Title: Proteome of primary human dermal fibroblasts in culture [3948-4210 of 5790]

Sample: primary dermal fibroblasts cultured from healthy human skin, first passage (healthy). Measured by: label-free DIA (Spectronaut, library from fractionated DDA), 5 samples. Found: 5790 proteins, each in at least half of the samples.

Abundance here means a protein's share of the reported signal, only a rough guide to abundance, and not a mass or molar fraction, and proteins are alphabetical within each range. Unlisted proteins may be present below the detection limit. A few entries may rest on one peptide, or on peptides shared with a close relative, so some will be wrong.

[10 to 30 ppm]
Acetoacetyl-CoA synthetase (AACS) [Q86V21]; sn-1-specific diacylglycerol lipase ABHD11 (ABHD11) [Q8NFV4]; Short-chain specific acyl-CoA dehydrogenase, mitochondrial (ACADS) [P16219]; Medium-chain acyl-CoA ligase ACSF2, mitochondrial (ACSF2) [Q96CM8]; Disintegrin and metalloproteinase domain-containing protein 17 (ADAM17) [P78536]; Arf-GAP domain and FG repeat-containing protein 1 (AGFG1) [P52594]; Protein argonaute-2 (AGO2) [Q9UKV8]; 1-acyl-sn-glycerol-3-phosphate acyltransferase alpha (AGPAT1) [Q99943]; A-kinase anchor protein 12 (AKAP12) [Q02952]; A-kinase anchor protein 8 (AKAP8) [O43823]; Delta-1-pyrroline-5-carboxylate dehydrogenase, mitochondrial (ALDH4A1) [P30038]; RNA demethylase ALKBH5 (ALKBH5) [Q6P6C2]; Anillin (ANLN) [Q9NQW6]; Amyloid beta A4 precursor protein-binding family B member 1-interacting protein (APBB1IP) [Q7Z5R6]; Beta-2-glycoprotein 1 (APOH) [P02749]; Rho guanine nucleotide exchange factor 17 (ARHGEF17) [Q96PE2]; Armadillo repeat-containing protein 8 (ARMC8) [Q8IUR7]; Beta-arrestin-1 (ARRB1) [P49407]; Arylsulfatase B (ARSB) [P15848]; Arsenite methyltransferase (AS3MT) [Q9HBK9]; Autophagy-related protein 16-1 (ATG16L1) [Q676U5]; Autophagy-related protein 9A (ATG9A) [Q7Z3C6]; BET1-like protein (BET1L) [Q9NYM9].
Bridging integrator 3 (BIN3) [Q9NQY0]; Biogenesis of lysosome-related organelles complex 1 subunit 5 (BLOC1S5) [Q8TDH9]; BMP-2-inducible protein kinase (BMP2K) [Q9NSY1]; Vesicle transport protein SEC20 (BNIP1) [Q12981]; BCL2/adenovirus E1B 19 kDa protein-interacting protein 3 (BNIP3) [Q12983]; Golgi-resident adenosine 3',5'-bisphosphate 3'-phosphatase (BPNT2) [Q9NX62]; Bromodomain-containing protein 2 (BRD2) [P25440]; BSD domain-containing protein 1 (BSDC1) [Q9NW68]; TATA-binding protein-associated factor 172 (BTAF1) [O14981]; UPF0489 protein C5orf22 (C5orf22) [Q49AR2]; Voltage-dependent calcium channel subunit alpha-2/delta-1 (CACNA2D1) [P54289]; Caspase-1 (CASP1) [P29466]; Cystathionine beta-synthase (CBS) [P35520]; Coiled-coil and C2 domain-containing protein 1A (CC2D1A) [Q6P1N0]; Coiled-coil domain-containing protein 12 (CCDC12) [Q8WUD4]; Coiled-coil domain-containing protein 80 (CCDC80) [Q76M96]; Girdin (CCDC88A) [Q3V6T2]; Coiled-coil domain-containing protein 91 (CCDC91) [Q7Z6B0]; Pre-mRNA-processing factor 17 (CDC40) [O60508]; Serine/threonine-protein kinase MRCK alpha (CDC42BPA) [Q5VT25]; Parafibromin (CDC73) [Q6P1J9]; Cyclin-dependent kinase 13 (CDK13) [Q14004]; Cyclin-dependent kinase 6 (CDK6) [Q00534].
Cyclin-dependent kinase 7 (CDK7) [P50613]; CGG triplet repeat-binding protein 1 (CGGBP1) [Q9UFW8]; Chromatin assembly factor 1 subunit A (CHAF1A) [Q13111]; Chitinase domain-containing protein 1 (CHID1) [Q9BWS9]; Choline/ethanolamine kinase (CHKB) [Q9Y259]; Charged multivesicular body protein 1a (CHMP1A) [Q9HD42]; Cytosolic iron-sulfur assembly component 2A (CIAO2A) [Q9H5X1]; Bis(monoacylglycero)phosphate synthase CLN5 (CLN5) [O75503]; Mitochondrial disaggregase (CLPB) [Q9H078]; CCR4-NOT transcription complex subunit 7 (CNOT7) [Q9UIV1]; Conserved oligomeric Golgi complex subunit 1 (COG1) [Q8WTW3]; Conserved oligomeric Golgi complex subunit 3 (COG3) [Q96JB2]; Collagen alpha-1(VII) chain (COL7A1) [Q02388]; COMM domain-containing protein 5 (COMMD5) [Q9GZQ3]; COMM domain-containing protein 8 (COMMD8) [Q9NX08]; Ubiquinone biosynthesis protein COQ9, mitochondrial (COQ9) [O75208]; Coronin-7 (CORO7) [P57737]; Cleavage and polyadenylation specificity factor subunit 7 (CPSF7) [Q8N684]; CREB-binding protein (CREBBP) [Q92793]; Transcriptional repressor CTCF (CTCF) [P49711]; Spliceosome-associated protein CWC15 homolog (CWC15) [Q9P013]; Transmembrane reductase CYB561D2 (CYB561D2) [O14569]; Ubiquitin carboxyl-terminal hydrolase CYLD (CYLD) [Q9NQC7].
DDB1- and CUL4-associated factor 6 (DCAF6) [Q58WW2]; Dephospho-CoA kinase domain-containing protein (DCAKD) [Q8WVC6]; DET1- and DDB1-associated protein 1 (DDA1) [Q9BW61]; DDX31 [F8WAJ0]; Probable ATP-dependent RNA helicase DDX56 (DDX56) [Q9NY93]; Dihydrofolate reductase (DHFR) [P00374]; Dihydroorotate dehydrogenase (quinone), mitochondrial (DHODH) [Q02127]; ATP-dependent RNA helicase DHX29 (DHX29) [Q7Z478]; Probable ATP-dependent RNA helicase DHX37 (DHX37) [Q8IY37]; DIS3-like exonuclease 2 (DIS3L2) [Q8IYB7]; Dual specificity protein phosphatase 23 (DUSP23) [Q9BVJ7]; Dual specificity tyrosine-phosphorylation-regulated kinase 1A (DYRK1A) [Q13627]; Selenocysteine-specific elongation factor (EEFSEC) [P57772]; Probable RNA-binding protein EIF1AD (EIF1AD) [Q8N9N8]; Translation initiation factor eIF2B subunit beta (EIF2B2) [P49770]; Eukaryotic translation initiation factor 4E type 2 (EIF4E2) [O60573]; Zinc phosphodiesterase ELAC protein 2 (ELAC2) [Q9BQ52]; Elongator complex protein 2 (ELP2) [Q6IA86]; ELKS/Rab6-interacting/CAST family member 1 (ERC1) [Q8IUD2]; ETS domain-containing transcription factor ERF (ERF) [P50548]; ESF1 homolog (ESF1) [Q9H501]; Coagulation factor V (F5) [P12259]; Protein FAM83G (FAM83G) [A6ND36].
Phenylalanine--tRNA ligase, mitochondrial (FARS2) [O95363]; F-box only protein 3 (FBXO3) [Q9UK99]; F-BAR and double SH3 domains protein 1 (FCHSD1) [Q86WN1]; Adrenodoxin, mitochondrial (FDX1) [P10109]; FLYWCH family member 2 (FLYWCH2) [Q96CP2]; Fos-related antigen 1 (FOSL1) [P15407]; Forkhead box protein K2 (FOXK2) [Q01167]; GA-binding protein alpha chain (GABPA) [Q06546]; Cyclin-G-associated kinase (GAK) [O14976]; Transcriptional repressor p66-beta (GATAD2B) [Q8WXI9]; Glutamine amidotransferase-like class 1 domain-containing protein 3, mitochondrial (GATD3) [P0DPI2]; Glutamate--cysteine ligase catalytic subunit (GCLC) [P48506]; Glycerophosphodiester phosphodiesterase 1 (GDE1) [Q9NZC3]; Ribosome-releasing factor 2, mitochondrial (GFM2) [Q969S9]; ADP-ribosylation factor-binding protein GGA3 (GGA3) [Q9NZ52]; Growth hormone-inducible transmembrane protein (GHITM) [Q9H3K2]; Glomulin (GLMN) [Q92990]; Golgin subfamily A member 1 (GOLGA1) [Q92805]; Maleylacetoacetate isomerase (GSTZ1) [O43708]; GTP-binding protein 1 (GTPBP1) [O00178]; E3 ubiquitin-protein ligase HACE1 (HACE1) [Q8IYU2]; HEAT repeat-containing protein 5B (HEATR5B) [Q9P2D3]; Hereditary hemochromatosis protein (HFE) [Q30201].
3-hydroxyisobutyryl-CoA hydrolase, mitochondrial (HIBCH) [Q6NVY1]; Hydroxymethylglutaryl-CoA synthase, cytoplasmic (HMGCS1) [Q01581]; Gamma-interferon-inducible protein 16 (IFI16) [Q16666]; Antiviral innate immune response effector IFIT1 (IFIT1) [P09914]; Integrator complex subunit 13 (INTS13) [Q9NVM9]; Iron-sulfur cluster assembly 2 homolog, mitochondrial (ISCA2) [Q86U28]; E3 ubiquitin-protein ligase KCMF1 (KCMF1) [Q9P0J7]; Kelch-like ECH-associated protein 1 (KEAP1) [Q14145]; DNA/RNA-binding protein KIN17 (KIN) [O60870]; Kinectin (KTN1) [Q86UP2]; La-related protein 7 (LARP7) [Q4G0J3]; Leucine--tRNA ligase, mitochondrial (LARS2) [Q15031]; Lysyl oxidase homolog 1 (LOXL1) [Q08397]; DISP complex protein LRCH3 (LRCH3) [Q96II8]; Leucine-rich repeat and calponin homology domain-containing protein 4 (LRCH4) [O75427]; Lysophospholipase-like protein 1 (LYPLAL1) [Q5VWZ2]; Mitotic spindle assembly checkpoint protein MAD2A (MAD2L1) [Q13257]; Protein mago nashi homolog 2 (MAGOHB) [Q96A72]; Protein MAK16 homolog (MAK16) [Q9BXY0]; Mitochondrial assembly of ribosomal large subunit protein 1 (MALSU1) [Q96EH3]; Mitogen-activated protein kinase kinase kinase 20 (MAP3K20) [Q9NYL2]; Mediator of RNA polymerase II transcription subunit 15 (MED15) [Q96RN5]; eEF1A lysine and N-terminal methyltransferase (METTL13) [Q8N6R0].
Mitofusin-1 (MFN1) [Q8IWA4]; Methylated-DNA--protein-cysteine methyltransferase (MGMT) [P16455]; Melanoma inhibitory activity protein 2 (MIA2) [Q96PC5]; Large ribosomal subunit protein uL29m (MRPL47) [Q9HD33]; Large ribosomal subunit protein mL65 (MRPS30) [Q9NP92]; Methionine-R-sulfoxide reductase B2, mitochondrial (MSRB2) [Q9Y3D2]; Unconventional myosin-Va (MYO5A) [Q9Y4I1]; N-alpha-acetyltransferase 35, NatC auxiliary subunit (NAA35) [Q5VZE5]; Nicotinate phosphoribosyltransferase (NAPRT) [Q6XQN6]; Neuron navigator 1 (NAV1) [Q8NEY1]; Nuclear receptor corepressor 2 (NCOR2) [Q9Y618]; Bifunctional heparan sulfate N-deacetylase/N-sulfotransferase 1 (NDST1) [P52848]; NADH dehydrogenase [ubiquinone] 1 alpha subcomplex subunit 3 (NDUFA3) [O95167]; Nuclear factor NF-kappa-B p105 subunit (NFKB1) [P19838]; NF-kappa-B inhibitor beta (NFKBIB) [Q15653]; Nicotinamide/nicotinic acid mononucleotide adenylyltransferase 1 (NMNAT1) [Q9HAN9]; Nucleolar protein 9 (NOP9) [Q86U38]; Nuclear receptor-binding factor 2 (NRBF2) [Q96F24]; Osteopetrosis-associated transmembrane protein 1 (OSTM1) [Q86WC4]; OTU domain-containing protein 4 (OTUD4) [Q01804]; Deubiquitinase OTUD6B (OTUD6B) [Q8N6M0]; Proteasomal ATPase-associated factor 1 (PAAF1) [Q9BRP4]; Polyadenylate-binding protein-interacting protein 2B (PAIP2B) [Q9ULR5].
Propionyl-CoA carboxylase alpha chain, mitochondrial (PCCA) [P05165]; Programmed cell death 1 ligand 2 (PDCD1LG2) [Q9BQ51]; [Pyruvate dehydrogenase [acetyl-transferring]]-phosphatase 1, mitochondrial (PDP1) [Q9P0J1]; Plasmanylethanolamine desaturase 1 (PEDS1) [A5PLL7]; Peroxisomal targeting signal 1 receptor (PEX5) [P50542]; PHD finger protein 23 (PHF23) [Q9BUL5]; Phosphatidylinositol 5-phosphate 4-kinase type-2 gamma (PIP4K2C) [Q8TBX8]; Phosphatidylinositol 4-phosphate 5-kinase type-1 gamma (PIP5K1C) [O60331]; Phospholipid phosphatase 1 (PLPP1) [O14494]; DNA-directed RNA polymerase I subunit RPA1 (POLR1A) [O95602]; DNA-directed RNA polymerase I subunit RPA49 (POLR1E) [Q9GZS1]; Periphilin-1 (PPHLN1) [Q8NEY8]; Protein phosphatase 1B (PPM1B) [O75688]; Protein phosphatase 1 regulatory subunit 21 (PPP1R21) [Q6ZMI0]; Serine/threonine-protein phosphatase 4 regulatory subunit 3A (PPP4R3A) [Q6IN85]; Serine/threonine-protein phosphatase 6 regulatory subunit 2 (PPP6R2) [O75170]; Serine/threonine-protein kinase D1 (PRKD1) [Q15139]; cGMP-dependent protein kinase 1 (PRKG1) [Q13976]; Interferon-inducible double-stranded RNA-dependent protein kinase activator A (PRKRA) [O75569]; U4/U6 small nuclear ribonucleoprotein Prp31 (PRPF31) [Q8WWY3]; PH and SEC7 domain-containing protein 3 (PSD3) [Q9NYI0]; Proteasome subunit beta type-10 (PSMB10) [P40306]; Protein prenyltransferase alpha subunit repeat-containing protein 1 (PTAR1) [Q7Z6K3].
Pumilio homolog 1 (PUM1) [Q14671]; Ras-related protein Rab-4B (RAB4B) [P61018]; Rab GTPase-binding effector protein 1 (RABEP1) [Q15276]; Ran-binding protein 9 (RANBP9) [Q96S59]; Pre-mRNA-splicing factor RBM22 (RBM22) [Q9NW64]; Reticulophagy regulator 2 (RETREG2) [Q8NC44]; Refilin-B (RFLNB) [Q8N5W9]; Rho-related BTB domain-containing protein 3 (RHOBTB3) [O94955]; RAD50-interacting protein 1 (RINT1) [Q6NUQ1]; Serine/threonine-protein kinase RIO1 (RIOK1) [Q9BRS2]; Rho family-interacting cell polarization regulator 1 (RIPOR1) [Q6ZS17]; Ribonuclease H2 subunit B (RNASEH2B) [Q5TBB1]; E3 ubiquitin-protein ligase RNF14 (RNF14) [Q9UBS8]; E3 ubiquitin-protein ligase BRE1A (RNF20) [Q5VTR2]; E3 ubiquitin-protein ligase BRE1B (RNF40) [O75150]; Ribonuclease P protein subunit p25-like protein (RPP25L) [Q8N5L8]; RRP15-like protein (RRP15) [Q9Y3B9]; Ribosomal RNA processing protein 1 homolog B (RRP1B) [Q14684]; RUN and FYVE domain-containing protein 2 (RUFY2) [Q8WXA3]; RUS family member 1 (RUSF1) [Q96GQ5]; Protein SDA1 homolog (SDAD1) [Q9NVU7]; Thioredoxin reductase-like selenoprotein T (SELENOT) [P62341]; Selenoprotein W (SELENOW) [P63302].
Septin-8 (SEPTIN8) [Q92599]; Zinc transporter 6 (SLC30A6) [Q6NXT4]; Proton-coupled zinc antiporter SLC30A9, mitochondrial (SLC30A9) [Q6PML9]; Adenosine 3'-phospho 5'-phosphosulfate transporter 1 (SLC35B2) [Q8TB61]; Sodium bicarbonate cotransporter 3 (SLC4A7) [Q9Y6M7]; SWI/SNF-related matrix-associated actin-dependent regulator of chromatin subfamily D member 1 (SMARCD1) [Q96GM5]; Structural maintenance of chromosomes flexible hinge domain-containing protein 1 (SMCHD1) [A6NHR9]; Survival of motor neuron-related-splicing factor 30 (SMNDC1) [O75940]; Protein Spindly (SPDL1) [Q96EA4]; Spindlin-1 (SPIN1) [Q9Y657]; Protein sprouty homolog 4 (SPRY4) [Q9C004]; Steroid receptor RNA activator 1 (SRA1) [Q9HD15]; SLIT-ROBO Rho GTPase-activating protein 2 (SRGAP2) [O75044]; Protein phosphatase Slingshot homolog 3 (SSH3) [Q8TE77]; STAM-binding protein (STAMBP) [O95630]; STEAP1 protein (STEAP1) [Q9UHE8]; Striatin-interacting protein 1 (STRIP1) [Q5VSL9]; Striatin-4 (STRN4) [Q9NRL3]; Pre-mRNA-splicing factor SYF2 (SYF2) [O95926]; TGF-beta-activated kinase 1 and MAP3K7-binding protein 2 (TAB2) [Q9NYJ8]; TBC1 domain family member 23 (TBC1D23) [Q9NUY8]; TATA box-binding protein-like 1 (TBPL1) [P62380]; T-complex protein 11-like protein 1 (TCP11L1) [Q9NUJ3].
Alpha-globin transcription factor CP2 (TFCP2) [Q12800]; tRNA (32-2'-O)-methyltransferase regulator THADA (THADA) [Q6YHU6]; Cytotoxic granule associated RNA binding protein TIA1 (TIA1) [P31483]; Tight junction protein 2 (TJP2) [Q9UDY2]; Transmembrane protein 106B (TMEM106B) [Q9NUM4]; Transmembrane protein 160 (TMEM160) [Q9NX00]; Transmembrane protein 161A (TMEM161A) [Q9NX61]; Membralin (TMEM259) [Q4ZIN3]; Tropomodulin-2 (TMOD2) [Q9NZR1]; TP53-binding protein 1 (TP53BP1) [Q12888]; Protein-tyrosine sulfotransferase 2 (TPST2) [O60704]; Trafficking protein particle complex subunit 11 (TRAPPC11) [Q7Z392]; Tripartite motif-containing protein 5 (TRIM5) [Q9C035]; E3 ubiquitin-protein ligase TRIM56 (TRIM56) [Q9BRZ2]; Cdc42-interacting protein 4 (TRIP10) [Q15642]; tRNA (guanine(26)-N(2))-dimethyltransferase (TRMT1) [Q9NXH9]; Transient receptor potential cation channel subfamily M member 4 (TRPM4) [Q8TD43]; TSC22 domain family protein 4 (TSC22D4) [Q9Y3Q8]; Pre-rRNA-processing protein TSR2 homolog (TSR2) [Q969E8]; Gamma-tubulin complex component 3 (TUBGCP3) [Q96CW5]; Ubiquitin-like modifier-activating enzyme 7 (UBA7) [P41226]; NEDD8-conjugating enzyme UBE2F (UBE2F) [Q969M7]; Unconventional prefoldin RPB5 interactor 1 (URI1) [O94763].
Small subunit processome component 20 homolog (UTP20) [O75691]; Vacuolar protein sorting-associated protein 51 homolog (VPS51) [Q9UID3]; Vesicle transport through interaction with t-SNAREs homolog 1A (VTI1A) [Q96AJ9]; pre-mRNA 3' end processing protein WDR33 (WDR33) [Q9C0J8]; WD repeat-containing protein 46 (WDR46) [O15213]; WD repeat-containing protein 74 (WDR74) [Q6RFH5]; Zinc finger protein 330 (ZNF330) [Q9Y3S2]; Zinc finger protein 512 (ZNF512) [Q96ME7]; Zinc finger HIT domain-containing protein 2 (ZNHIT2) [Q9UHR6]; Zinc finger ZZ-type and EF-hand domain-containing protein 1 (ZZEF1) [O43149].